# sec31b, Protein transport protein Sec31A in Danio rerio

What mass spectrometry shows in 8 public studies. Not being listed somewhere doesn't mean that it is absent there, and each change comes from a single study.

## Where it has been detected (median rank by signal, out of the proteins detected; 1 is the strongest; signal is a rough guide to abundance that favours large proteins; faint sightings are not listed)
  embryo — rank 1300 of 5700 (2 studies, 610 to 2000)
  ventricle — rank 1500 of 5000 (1 study)
  larva — rank 1700 of 6000 (1 study)
  atrium — rank 1700 of 5300 (1 study)
  PAC2 cells — rank 2000 of 6400 (1 study)
  sperm — rank 1900 of 4700 (1 study)
  liver — rank 2400 of 5200 (1 study)
  larval trunk — rank 2700 of 5700 (1 study)